# SCO0683 Roadblock/LAMTOR2 domain-containing protein in Streptomyces coelicolor

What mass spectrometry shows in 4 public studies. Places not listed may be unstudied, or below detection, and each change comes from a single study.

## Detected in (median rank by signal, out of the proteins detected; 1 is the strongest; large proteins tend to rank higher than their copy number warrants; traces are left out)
• cultured cells  #920 of 1900 (4 studies, 490 to 1200)

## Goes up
• Streptomyces coelicolor colonies grown on SFM agar | strain 2H1A vs wild type | 1.8x (n=3)

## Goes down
• Streptomyces coelicolor colonies grown on SFM agar | strain 2H1I vs wild type | 2.6x (n=3)
• Streptomyces coelicolor colonies grown on SFM agar | strain 9H1A vs wild type | 3.1x (n=3)